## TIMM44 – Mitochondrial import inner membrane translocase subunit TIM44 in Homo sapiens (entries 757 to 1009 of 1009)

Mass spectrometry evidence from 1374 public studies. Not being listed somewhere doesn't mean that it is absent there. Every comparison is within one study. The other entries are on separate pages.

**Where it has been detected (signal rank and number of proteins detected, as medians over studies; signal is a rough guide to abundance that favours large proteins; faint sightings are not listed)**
- skin mast cells — #2000 of 2900 (1 study)
- aortic valve — #2400 of 3800 (1 study)
- articular chondrocytes — #3300 of 7200 (1 study)
- ABC-1 cells — #2300 of 3300 (1 study)
- stratum corneum — #2400 of 3500 (1 study)
- pancreatic stroma — #3000 of 5300 (1 study)
- choroid plexus organoids — #3400 of 6300 (1 study)
- blood neutrophils — #2700 of 3900 (2 studies, 1900 to 3500)
- RPTEC/TERT1 cells — #2800 of 4000 (1 study)
- skull bone marrow — #2900 of 4300 (1 study)
- neutrophils — #3400 of 5000 (1 study)

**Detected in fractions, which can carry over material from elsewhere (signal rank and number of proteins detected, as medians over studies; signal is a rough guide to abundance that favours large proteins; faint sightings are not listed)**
- HCT116 cells, mitochondria — #29 of 1000 (1 study)
- MOLM-13 cells, mitochondria — #61 of 2100 (1 study)
- HEK293 cells, mitochondria — #130 of 2900 (7 studies, 87 to 630)
- HEK293T cells, mitochondria — #130 of 2800 (3 studies, 110 to 170)
- K562 cells, mitochondria — #160 of 3100 (1 study)
- PC-3 cells, membranes — #200 of 4600 (1 study)
- K562 cells, mitochondria soluble fraction — #160 of 2200 (1 study)
- HAP1 cells, mitochondria — #190 of 2700 (1 study)
- SH-SY5Y cells, mitochondria — #220 of 3000 (1 study)
- K562 cells, NP-40-soluble fraction — #300 of 5400 (1 study)
- induced pluripotent stem cells, mitochondria-enriched membranes — #260 of 3300 (1 study)
- umbilical vein endothelial cells, mitochondria (Homo sapiens with Acinetobacter baumannii) — #290 of 2600 (1 study)
- glioblastoma cells, mitochondria-associated membranes — #530 of 7500 (1 study)
- K562 cells, lysosomal insoluble fraction — #380 of 3600 (1 study)
- fibroblasts, mitochondria — #300 of 2300 (1 study)
- iPSC-derived cortical neurons, insoluble fraction — #360 of 3200 (1 study)
- MDS-L cells, nucleus — #320 of 2400 (1 study)
- fibroblasts, organelles — #530 of 6700 (1 study)
- HEK293F cells, microsomes — #380 of 3500 (1 study)
- AMO-1 cells, cell surface — #340 of 2600 (3 studies, 340 to 430)
- U2OS cells, mitochondria — #310 of 2100 (1 study)
- U2OS cells, mitochondrial membranes — #410 of 3600 (1 study)
- U2OS cells, mitochondria-enriched membranes — #450 of 3900 (1 study)
- middle frontal gyrus, membranes — #310 of 1700 (1 study)
- K562 cells, lysosomes — #460 of 3700 (1 study)
- fibroblasts, organelles (Homo sapiens with Murine respirovirus) — #620 of 6700 (1 study)
- brain, sarkosyl-insoluble fraction — #400 of 2500 (1 study)
- MIA PaCa-2 cells, membranes — #390 of 2300 (1 study)
- MM.1S cells, cell surface — #440 of 2900 (1 study)
- HD-MB03 cells, nucleus — #390 of 2200 (1 study)
- cerebral cortex, synaptoneurosomes — #650 of 5400 (1 study)
- Huh7 cells, cytoplasm — #680 of 5700 (1 study)
- HEK293 cells, exported nanoparticle-condensate complexes — #480 of 2500 (1 study)
- HCT116 cells, membranes — #470 of 2400 (1 study)
- cerebral cortex, sarkosyl-insoluble fraction — #420 of 1800 (1 study)
- HEK293 cells, soluble fraction — #650 of 4300 (1 study)
- KM12L4a cells, culture medium — #520 of 2700 (1 study)
- NCCIT cells, membranes — #580 of 3400 (1 study)
- HCT116 cells, nucleus — #650 of 4100 (2 studies, 570 to 720)
- LAPC-4 cells, extracellular vesicles — #760 of 5600 (1 study)
- HepG2 cells, mitochondria — #420 of 1700 (1 study)
- fibroblasts, nucleus — #830 of 6600 (1 study)
- L363 cells, cell surface — #560 of 3000 (1 study)
- K562 cells, mitochondria insoluble fraction — #540 of 2700 (1 study)
- MDA-MB-231 cells, membranes — #690 of 4300 (1 study)
- HEK293T cells, lysosomes — #560 of 2700 (1 study)
- iPSC-derived cardiac fibroblast matrix, decellularized extracellular matrix — #820 of 5700 (1 study)
- fibroblasts, mitochondria-enriched membranes — #600 of 3100 (1 study)
- MIA PaCa-2 cells, cell surface — #400 of 1300 (1 study)
- RPMI 8226 cells, cell surface — #590 of 2900 (2 studies, 520 to 650)
- LNCaP cells, extracellular vesicles — #700 of 3800 (1 study)
- fibroblasts, nucleus (Homo sapiens with Murine respirovirus) — #920 of 6600 (1 study)
- myeloma plasma cells, cell surface — #540 of 2000 (1 study)
- HEK293 cells, nucleoplasm — #740 of 3700 (2 studies, 700 to 770)
- SH-SY5Y cells, cell surface — #580 of 2300 (1 study)
- BV-173 cells, cell surface — #620 of 2500 (1 study)
- adipocytes, mitochondria — #570 of 2000 (1 study)
- H1299 cells, nuclear inclusions — #730 of 3300 (1 study)
- umbilical vein endothelial cells, mitochondria — #690 of 2900 (1 study)
- IMR-90 cells, insoluble fraction — #1200 of 7300 (1 study)
- HCT116 cells, cytoplasm — #740 of 2700 (1 study)
- KE-37 cells, centrosomes — #800 of 3000 (1 study)
- neuroblastoma xenograft, plasma membrane — #1000 of 4500 (1 study)
- HEK293T cells, microsomes — #1300 of 6400 (1 study)
- NCI-H358 cells in decellularized lung scaffold, extracellular matrix extract (Homo sapiens with Rattus norvegicus) — #870 of 3000 (1 study)
- engineered vascular tissue, ECM-enriched extract (guanidine) — #1400 of 7800 (1 study)
- angular gyrus, sarkosyl-insoluble fraction — #1400 of 7500 (1 study)
- brain white matter, myelin — #1100 of 4600 (1 study)
- plasma cells, cell surface — #980 of 3500 (1 study)
- engineered vascular tissue, soluble extract — #1500 of 8100 (1 study)
- spinal cord, synaptoneurosomes — #1300 of 5500 (1 study)
- liver, low-speed pellet — #1000 of 3600 (1 study)
- HEK293F cells, cytoplasm — #1300 of 5700 (1 study)
- retinal pigment epithelium, mitochondria-enriched fraction — #1100 of 4100 (1 study)
- BLaER1 cells, chromatin — #1300 of 4800 (1 study)
- HBEC34-KT cells, culture medium — #1300 of 5000 (1 study)
- metastatic melanoma tissue, extracellular vesicles — #1600 of 6000 (1 study)

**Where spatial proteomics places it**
- mitochondrion — U2OS cells, NCI-H1568 cells, NCI-H1975 cells, NCI-H2009 cells, NCI-H727 cells, Flp-In 293 cells, MRC-5 cells, fibroblasts, HFFF2 cells, liver, HEK293 cells, SGBS adipocytes, THP-1 cells, iNeurons, iPSC-CMs, CFBE41o- cells, A549 cells

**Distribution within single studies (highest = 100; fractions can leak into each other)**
- HCC1419 cells 100, MDA-MB-157 cells 91, SUM149PT cells 78, CAL-51 cells 67, down to MCF7 cells 53
- induced pluripotent stem cells 100, RKO cells 56, HT-29 cells 54
- UT-7 cells 100, HL-60 cells 90, SET-2 cells 78, KG-1 cells 56, down to OCI-AML3 cells 24
- KYSE-270 cells 100, TT cells 58, COR-L24 cells 44, SU.86.86 cells 41
- 2102Ep cells 100, embryonic stem cells 40, foreskin fibroblasts 34
- NUGC cells 100, MKN cells 51, HFE cells 49
- HCT116 cells 100, HEK293T cells 88, U2OS cells 83, RPE1 cells 54
- PH5CH hepatocytes 100, Hep3B cells 88, Huh7 cells 82, HepG2 cells 76, down to PLC/PRF/5 cells 38
- K562 cells 100, NCI-H1975 cells 75, Jurkat cells 63, LPS141 cells 52, down to MCF7 cells 34
- PH5CM-LTb1 cells 100, PH5CH-LTm cells 82, PH5CH cells 72, Hep3B cells 64, down to PLC/PRF/5 cells 27
- A2780 cells 100, OVSAHO cells 81, CaOV3 cells 67, KURAMOCHI cells 66, down to ES-2 cells 48
- fractions of HEK293T cells: whole 100, REEP5-positive ER membrane vesicles 58, microsomes 39
- fractions of HEK293T cells: whole 100, SEC61b-positive ER membrane vesicles 31, microsomes 22
- fractions of MDA-MB-231 cells: motile vesicles 100, blebbisomes 38, large extracellular vesicles 11, small extracellular vesicles 2

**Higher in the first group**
- EBV infection (2 days) vs uninfected [primary B cells isolated from human peripheral blood and cultured]: 1.6x (n=3)
- EBV infection (4 days) vs uninfected [primary B cells isolated from human peripheral blood and cultured]: 1.9x (n=3)
- EBV infection (7 days) vs uninfected [primary B cells isolated from human peripheral blood and cultured]: 1.8x (n=3)
- EBV infection (14 days) vs uninfected [primary B cells isolated from human peripheral blood and cultured]: 1.8x (n=3)
- EBV infection (28 days) vs uninfected [primary B cells isolated from human peripheral blood and cultured]: 1.7x (n=3)
- 96 h after BCR stimulation vs before stimulation [primary chronic lymphocytic leukemia B cells from peripheral blood of patients, cultured ex vivo]: 1.6x (n=6)
- 60 days of differentiation vs undifferentiated stem cells [human neocortex-derived neuroepithelial stem cell cultures]: 1.6x (n=3)
- 90 days of differentiation vs undifferentiated stem cells [human neocortex-derived neuroepithelial stem cell cultures]: 1.8x (n=3)
- rosiglitazone vs solvent control [adipocytes differentiated in culture from stromal vascular fraction cells of human subcutaneous adipose tissue]: 2.7x (n=7)
- STIL vs FOXJ1-negative epithelium [laser-microdissected epithelial cells from human fallopian tube lesions and high-grade serous carcinoma]: 1.6x (n=8)
- MRPS31 knockout vs wild type [human HEK293 cells]: 1.9x (n=4)
- hypoxia (1% O2, 1 week) vs normoxia (21% O2) [human HEK293 wild-type cells]: 2.4x (n=3)
- HCMV infection (72 h) vs mock, in ZAP knockout cells [human HFF-1 foreskin fibroblasts]: 2x (n=4)
- narciclasine (24 h) vs DMSO [human HMC3 microglial cells]: 1.7x (n=3)
- Torin2 (24 h) vs DMSO [human HMC3 microglial cells]: 1.6x (n=3)
- MERS-CoV infection (24 h) vs mock [human Huh7 hepatoma cells]: 1.3x (n=3)
- iPSC 201B7 vs parental dermal fibroblasts [human induced pluripotent stem cells 201B7 vs human dermal fibroblasts HDF1388 in culture]: 1.6x (n=3)
- day 60 vs day 5 of maturation, wild type [human iPSC-derived cardiomyocytes]: 2.9x (n=3)
- day 60 vs day 5 of maturation, cTnC D65A mutant [human iPSC-derived cardiomyocytes]: 2.1x (n=3)
- day 7 of differentiation vs day 0 iPSCs [human Ff-I01 iPSCs differentiated into hepatocyte-like cells in 2D culture]: 1.6x (n=3)
- day 13 of differentiation vs day 0 iPSCs [human Ff-I01 iPSCs differentiated into hepatocyte-like cells in 2D culture]: 1.7x (n=3)
- day 17 of differentiation vs day 0 iPSCs [human Ff-I01 iPSCs differentiated into hepatocyte-like cells in 2D culture]: 3.4x (n=2)
- day 21 of differentiation vs day 0 iPSCs [human Ff-I01 iPSCs differentiated into hepatocyte-like cells in 2D culture]: 2.1x (n=3)
- chromophobe renal cell carcinoma tumour vs adjacent healthy kidney tissue [adjacent non-tumour kidney tissue from patients with chromophobe renal cell carcinoma]: 2.1x (n=10)
- differentiation day 1 (24 h) vs proliferating myoblasts (day -1) [immortalized human KM155C25 skeletal muscle satellite cells]: 1.4x (n=3)
- differentiation day 2 (48 h) vs proliferating myoblasts (day -1) [immortalized human KM155C25 skeletal muscle satellite cells]: 1.4x (n=3)
- differentiation day 3 (72 h) vs proliferating myoblasts (day -1) [immortalized human KM155C25 skeletal muscle satellite cells]: 1.6x (n=3)
- differentiation day 4 (96 h) vs proliferating myoblasts (day -1) [immortalized human KM155C25 skeletal muscle satellite cells]: 1.7x (n=3)
- RUNX1 depletion vs control [RNA-crosslinked protein interphase (OOPS) from human KU812 cells]: 1.7x (n=3)
- compound T (48 h) vs DMSO [human LNCaP cells]: 1.6x (n=3)
- palbociclib (7 days) vs DMSO [serum-free culture medium of human MDA-MB-231 breast cancer cells]: 1.5x (n=3)
- Plasmax vs DMEM culture medium [human MDA-MB-231BR breast cancer cells]: 2.5x (n=3)
- E14 (1 µM, 18 h) vs DMSO [human MM.1S multiple myeloma cells]: 2x (n=4)
- interleukin-4 (M2a polarisation) vs M-CSF-only control [surface proteins of human monocyte-derived macrophages differentiated in culture from CD14+ blood monocytes]: 2x (n=2)
- day 59 duct-like organoids vs day 13 pancreatic progenitors [pancreatic cells differentiated in vitro from human embryonic stem cell line HUES8]: 1.4x (n=3)
- 500 nM brequinar (7 days) vs DMSO [human PaTu-8902 pancreatic cancer cells]: 1.4x (n=3)
- 5 uM brequinar (7 days) vs DMSO [human PaTu-8902 pancreatic cancer cells]: 1.3x (n=3)
- signet ring carcinoma cells vs non-cancerous epithelial cells [laser-microdissected cells from formalin-fixed prostate tissue of a patient with signet ring cell carcinoma]: 1.6x (n=3)
- 10 µM TCBPA vs DMSO (8 days) [in vitro differentiated human SGBS adipocytes]: 1.6x (n=4)
- differentiation for 10 days vs undifferentiated, wild type [human SH-SY5Y neuroblastoma cells]: 2.2x (n=3)
- long-term endurance training vs untrained, in men [vastus lateralis skeletal muscle of adult men]: 1.3x (n=9)
- long-term endurance training vs untrained, in women [vastus lateralis skeletal muscle of adult women]: 1.4x (n=8)
- EPEC-1 TirAA infection (2 h) vs uninfected [human SNU-C5 colorectal cancer cells]: 1.3x (n=2)
- FB23-2 (8 µM, 24 h) vs DMSO [patient-derived SU-DIPGXIII diffuse midline glioma cells]: 1.8x (n=3)
- oxaliplatin vs untreated, both with OGT knockdown [human SW620 colorectal cancer cells]: 1.7x (n=3)
- chronic vs acute stimulation at day 6 [in vitro stimulated primary human T cells]: 1.6x (n=3)
- chronic vs acute stimulation at day 8 [in vitro stimulated primary human T cells]: 2.3x (n=3)
- PMA-differentiated M0 macrophages vs undifferentiated THP-1 monocytes [PMA-differentiated human THP-1 macrophages vs human THP-1 cells]: 1.7x (n=3)
- temozolomide for 6 days vs untreated [human U251 glioblastoma cells under continuous temozolomide treatment]: 1.6x (n=5)
- 1 mM glyoxal (48 h) vs untreated [primary human umbilical vein endothelial cells (HUVEC) cultured in vitro]: 1.5x (n=4)
- TBXT-inhibiting DARPin D4 vs control DARPin E3_5, both with non-targeting sgRNA [human UM-Chor1 chordoma cells expressing Cas9]: 1.6x (n=3)
- TBXT-inhibiting DARPin D4 vs control DARPin E3_5, both with IGFBP3 knockout [human UM-Chor1 chordoma cells expressing Cas9]: 1.6x (n=3)
- etoposide-resistant WERI-ETOR vs parental WERI-RB1 [human WERI-RB1 retinoblastoma cells]: 1.7x (n=5)

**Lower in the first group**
- PRDX6 knockdown vs control siRNA [human A549 lung carcinoma cells]: 1.5x (n=3)
- BT-549 triple-negative breast cancer cells vs non-tumorigenic MCF-10A cells [human BT-549 breast cancer cells vs human MCF-10A breast epithelial cells]: 1.5x (n=9)
- hESC-macrophage engraftment vs no macrophages, day 3 [engineered cardiac microtissues from human embryonic stem cell-derived cardiomyocytes and fibroblasts]: 1.5x (n=7)
- hESC-macrophage engraftment vs no macrophages, day 14 [engineered cardiac microtissues from human embryonic stem cell-derived cardiomyocytes and fibroblasts]: 1.6x (n=9)
- day 25 vs day 0 of differentiation [human cerebral organoids derived from stem cells]: 1.6x (n=4)
- day 43 vs day 0 of differentiation [human cerebral organoids derived from stem cells]: 1.7x (n=4)
- day 70 vs day 0 of differentiation [human cerebral organoids derived from stem cells]: 1.8x (n=4)
- day 120 vs day 0 of differentiation [human cerebral organoids derived from stem cells]: 1.9x (n=4)
- embryoid bodies vs iPSCs [embryoid bodies differentiated from human hi12 iPSCs vs human hi12 induced pluripotent stem cells]: 1.5x (n=3)
- embryoid body differentiation vs undifferentiated stem cells [embryoid bodies differentiated from human H9 embryonic stem cells vs human H9 embryonic stem cells]: 1.4x (n=3)
- embryoid body differentiation vs undifferentiated stem cells [embryoid bodies differentiated from human HS980 embryonic stem cells vs human HS980 embryonic stem cells]: 1.5x (n=3)
- Barrett's esophagus vs normal esophagus [esophageal biopsies from humans]: 3.9x (n=5)
- neoplastic parenchyma vs histologically healthy acinar parenchyma [microdissected parenchymal regions of pancreas from pancreatic ductal adenocarcinoma patients]: 1.7x (n=9)
- cerebral amyloid angiopathy vs non-demented controls (Braak 0-3) [frontal cortex tissue homogenates from human donors]: 1.7x (n=5)
- MG132 vs DMSO in complete medium [human HEK293T cells]: 1.7x (n=4)
- day 12 of hepatogenic differentiation vs day 0 undifferentiated [human induced pluripotent stem cells undergoing hepatogenic differentiation]: 2x (n=4)
- HNF4A DNA-binding domain deletion vs wild type, at day 9 [hepatic progenitor cells (day 9 of differentiation) derived from human embryonic stem cells]: 1.6x (n=4)
- HNF4A DNA-binding domain deletion vs wild type, at day 16 [immature hepatocytes (day 16 of differentiation) derived from human embryonic stem cells]: 1.6x (n=4)
- sodium butyrate plus IL-5 (5 days) vs undifferentiated [human HL-60 clone 15 cells]: 1.5x (n=4)
- day 2 vs day 0 of neuronal differentiation [H9 human embryonic stem cells differentiating into induced neurons by NGN2 induction]: 1.4x (n=2)
- day 4 vs day 0 of neuronal differentiation [H9 human embryonic stem cells differentiating into induced neurons by NGN2 induction]: 1.6x (n=2)
- day 6 vs day 0 of neuronal differentiation [H9 human embryonic stem cells differentiating into induced neurons by NGN2 induction]: 1.8x (n=2)
- day 8 vs day 0 of neuronal differentiation [H9 human embryonic stem cells differentiating into induced neurons by NGN2 induction]: 2x (n=2); this study has 2 more such comparisons
- 9 days of differentiation vs undifferentiated iPSCs [human iPSC-derived NGN2-induced glial-free excitatory neurons (igNeurons) differentiated from iPSCs]: 1.9x (n=3)
- MYLIP knockdown vs non-targeting control [lysosomes isolated by Lyso-IP from human K562 CRISPRi cells (total lysosomal extract)]: 1.3x (n=3)
- day 15 of differentiation vs day 0, wild type [human LUHMES cells differentiated towards neurons in culture]: 2x (n=3)
- CL1-5 cell line vs CL1-0 cell line [membrane proteins from human lung adenocarcinoma cell lines]: 2.8x (n=3)
- TR-57 (150 nM, 48 h) vs DMSO vehicle [human MDA-MB-231 triple-negative breast cancer cells]: 2x (n=11)
- MDA-MB-231 triple-negative breast cancer cells vs non-tumorigenic MCF-10A cells [human MDA-MB-231 breast cancer cells vs human MCF-10A breast epithelial cells]: 1.5x (n=9)
- day 21 neural stem cells vs day 0 iPSCs [3D neural stem cell spheroids derived from human SBAD2 iPSCs by neural induction vs human SBAD2 induced pluripotent stem cells]: 3.2x (n=5)
- retinoic acid (7 days) vs vehicle [human SH-SY5Y neuroblastoma cells]: 2.3x (n=3)
- periprosthetic joint infection vs non-infectious arthroplasty failure [sonicate fluid from arthroplasty components removed at revision surgery from people]: 2.4x (n=24)
- reconditioning with whole blood vs decellularized [tissue-engineered human veins]: 1.7x (n=15)

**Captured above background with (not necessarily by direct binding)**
- HA-SARS-CoV ORF9b pull-down vs control pull-down [anti-HA pull-downs from human A549 cells expressing HA-tagged viral proteins]: 4.3x (n=4)
- 3xFLAG-AMBRA1 pull-down vs 3xFLAG alone [anti-FLAG pull-downs from human BT-12 atypical teratoid rhabdoid tumor cells]: 2.2x (n=5)
- COX4-Flag pull-down vs COA7 knockout control [anti-FLAG pull-downs from human cultured cells]: 2.6x (n=3)
- biotin labeling vs no biotin, both after bafilomycin A1 pretreatment [streptavidin pull-downs from human cells expressing miniTurbo-OPTN-GFP]: 5.2x (n=4)
- PHB2-BirA*-Flag pull-down vs BirA*-Flag alone [streptavidin pull-downs from human cultured cells expressing BirA*-Flag fusions]: 3.5x (n=3)
- BirA*-GR pull-down vs BirA* alone, both with dexamethasone [BioID streptavidin pull-downs of BirA*-GR from human Flp-In T-REx 293 cells vs streptavidin pull-downs of BirA* control from human Flp-In T-REx 293 cells]: 15x (n=2)
- BirA*-GR pull-down vs BirA* alone, both vehicle-treated [BioID streptavidin pull-downs of BirA*-GR from human Flp-In T-REx 293 cells vs streptavidin pull-downs of BirA* control from human Flp-In T-REx 293 cells]: 93x (n=2)
- anti-FLAG (FLAG-TCF7L1) pull-down vs IgG control [chromatin immunoprecipitates from doxycycline-induced human H9-TCF7L1 embryonic stem cells]: quantified only in FLAG-TCF7L1 (n=3)
- TOM20-miniTurbo BioID vs CPT1A-miniTurbo BioID control [streptavidin pull-downs of biotinylated proteins from human HCT116 cells expressing endogenous miniTurbo fusions]: 50x (n=2)
- UV crosslinked vs non-crosslinked [poly(A) RNA-bound proteins from mitochondria isolated from 4-thiouridine-labelled human HEK293e cells]: quantified only in crosslinked (n=3)
- AGT-Mi-expressing cells vs untransfected cells, anti-AGT pull-down [anti-AGT immunoprecipitates from human HEK293 cells]: 2.1x (n=3)
- E326K GCase pull-down vs empty vector control [anti-FLAG pull-downs from human Flp-In T-REx HEK293 cells inducibly expressing V5-FLAG-tagged GCase or empty vector]: 4.4x (n=2)
- FLAG-SFXN4 pull-down vs control pull-down [anti-FLAG pull-downs from human HEK293 cells]: quantified only in FLAG-SFXN4 (n=3)
- COX4-FLAG pull-down vs untagged control [anti-FLAG pull-downs from human HEK293 cells]: 44x (n=3)
- FAME immunoprecipitation vs negative control immunoprecipitation [immunoprecipitates from human HEK293 cells expressing mouse FAME]: 5.4x (n=6)
- SLC12A6 pull-down vs GFP-SH control pull-down [Strep-Tactin pull-downs from human HEK293 cells with doxycycline-induced tagged protein expression]: 24x (n=2)
- MTS-APEX2 labelling pull-down vs negative control [streptavidin pull-downs of biotin-labelled proteins from human HEK293 cells expressing mitochondrial matrix-targeted APEX2]: 36x (n=3)
- RAB5C-SAMM50 split-TurboID vs SAMM50 C-terminal half alone, steady state [streptavidin pull-downs of biotinylated proteins from human HEK293 cells expressing split-TurboID constructs]: quantified only in RAB5C-SAMM50 split (n=3)
- HA-CCDC127 pull-down vs mock, both in FAM136A knockout cells [anti-HA immunoprecipitates from human HEK293 Flp-In T-REx FAM136A knockout cells grown on glucose]: quantified only in HA-CCDC127 (n=4)
- TurboID-RNF10 (24 h) pull-down vs TurboID-eGFP (6 h induction) pull-down [streptavidin pull-downs of biotinylated proteins from human HEK293 Flp-In cells expressing TurboID-RNF10 vs streptavidin pull-downs of biotinylated proteins from human HEK293 Flp-In cells expressing TurboID-eGFP]: 4.7x (n=3)
- TRMT112-BirA* pull-down vs BirA* alone [BioID streptavidin pull-downs from human HEK293T cells]: quantified only in TRMT112 WT (n=5)
- SFB-FAM134B pull-down vs SFB-empty pull-down, both with non-targeting siRNA [pull-downs of SFB-tagged proteins from human HEK293T cells]: 2.3x (n=3)
- AIFM1-HA pull-down vs mock [anti-HA pull-downs from human HEK293T AIFM1 knockout cells]: 2.3x (n=4)
- TOMM22-FLAG pull-down vs empty vector pull-down [anti-FLAG pull-downs from mitochondria of human HEK293T cells]: 2.6x (n=4)
- SunTag-tagged PFN1 C71G vs untagged PFN1 C71G [streptavidin pull-downs from methanol-fixed human HEK293T cells expressing profilin 1 variants, labelled in trans with antibody-APEX2]: quantified only in C71G SunTag (n=3)
- AFG3L2-His pull-down vs cells without His-tagged bait [anti-His pull-downs from human HEK293T Flp-In T-REx cells after DSP cross-linking and digitonin lysis]: 5x (n=4)
- AFG3L2 E408Q-His pull-down vs cells without His-tagged bait [anti-His pull-downs from human HEK293T Flp-In T-REx cells after DSP cross-linking and digitonin lysis]: 3.3x (n=4)
- D-DAM21 pull-down vs L-DAM21 pull-down [streptavidin pull-downs with biotinylated monobodies from human K562 cell lysate]: 2.3x (n=3)
- surface-biotinylated capture vs control capture, hypoxia [streptavidin pull-downs from patient-derived glioblastoma culture U3017MG]: 6x (n=3)
- OP-1 probe (10 µM) vs null probe (20 µM) [biotin-azide Neutravidin pull-downs of photo-crosslinked probe-labelled proteins from human SJSA-1 cells]: quantified only in OP-1 probe (n=4)

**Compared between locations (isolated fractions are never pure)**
- embryonal carcinoma cells vs foreskin fibroblasts [Homo sapiens]: 3.2x higher (n=3)
- density fraction 7 (mitochondria-enriched EVs) vs fraction 4 (endo-lysosomal-enriched EVs) [extracellular vesicles isolated by density gradient from postmortem brain tissue of individuals with Alzheimer's disease]: 10x higher (n=8)
- membrane/organelle fraction vs cytosol, resting cells [Homo sapiens CD4+ T cells]: 5.3x higher (n=3)
- nucleus vs cytoplasm in mock-infected cells [Homo sapiens cultured cells]: 8.5x lower (n=4)
- fibroblasts vs embryonic stem cells [Homo sapiens]: 1.9x lower (n=3)
- fibroblasts vs iPSCs [Homo sapiens]: 1.4x lower (n=3)
- foreskin fibroblasts vs H9 embryonic stem cells [Homo sapiens]: 1.6x lower (n=3)
- foreskin fibroblasts vs HS980 embryonic stem cells [Homo sapiens]: 1.5x lower (n=3)
- nuclear vs cytoplasmic fraction, mock-infected [Homo sapiens foreskin fibroblasts]: 3x lower (n=3)
- nuclear fraction vs cytoplasmic fraction [Homo sapiens HEK293F cells]: 4.1x lower (n=4)
- microsomes vs cell lysate [human HEK293T cells expressing cleavable epitope-tagged REEP5]: 2.6x lower (n=3)
- microsomes vs cell lysate [human HEK293T cells expressing cleavable epitope-tagged SEC61b]: 4x lower (n=3)
- HLE cells vs PH5CH hepatocytes [Homo sapiens]: 2.4x lower (n=3)
- HT-29 cells vs iPSCs [Homo sapiens]: 1.8x lower (n=3)
- HUVECs vs iPSCs [Homo sapiens]: 1.8x lower (n=3)
- hiPS cells vs HEK293 cells, both carrying inducible KRAB-dCas9 [Homo sapiens]: 2x higher (n=3)
- neurites vs somata, wild-type ZNF804A [Homo sapiens iPSC-derived cortical neurons]: 1.6x lower (n=5)
- 30,000 g pellet vs 10,000 g pellet [extracellular vesicles from conditioned medium of human Jurkat cells]: 3.1x lower (n=3)
- 100,000 g pellet vs 10,000 g pellet [extracellular vesicles from conditioned medium of human Jurkat cells]: 7.2x lower (n=3)
- liver sinusoidal endothelial cells vs hepatocytes [Homo sapiens]: 2.1x lower (n=3)
- low-density vs normal-density neutrophils, both from G-CSF-treated donors [Homo sapiens]: 3.2x higher (n=6)
- MCF-7 vs HEK293 cells [Homo sapiens]: 1.9x lower (n=3)
- MoVes vs small EVs [extracellular vesicles from human MDA-MB-231 breast cancer cells]: 55x higher (n=3)
- nucleus vs whole cell input [human neural stem cells]: 1.9x lower (n=4)
- nucleus vs cytosol [human neural stem cells]: 1.8x lower (n=4)
- hSYN1::dTomato+ neurons vs SOX2::EGFP+ progenitors at day 90 [Homo sapiens]: 1.3x higher (n=3)
- PC3 vs 22RV1 cells, both vehicle controls in full medium [Homo sapiens]: 3x higher (n=2)
- RKO cells vs iPSCs [Homo sapiens]: 1.8x lower (n=3)

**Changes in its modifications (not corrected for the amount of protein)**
- K105 acetylation (O43615): KANSL2 knockout vs wild type [human JJN3 multiple myeloma cells]: 1.9x lower (n=4)
- K249 acetylation (O43615): MS-275 (3 µM, 24 h) vs untreated [human HAP1 cells]: 1.3x lower (n=3)
- K249 acetylation (O43615): KANSL2 knockout vs wild type [human JJN3 multiple myeloma cells]: 1.3x lower (n=4)
- K73 acetylation (O43615): KANSL2 knockout vs wild type [human JJN3 multiple myeloma cells]: 2x lower (n=4)
- S180 phosphorylation (O43615): cisplatin for 24 h vs untreated, V5-CT45 cells [human OVCAR5 ovarian cancer cells]: quantified only in CT45 untreated (n=4)
- S180 phosphorylation (O43615): vvDD-IL2 vaccinia virus infection vs mock [human PANC-1 pancreatic carcinoma cells]: 1.4x higher (n=4)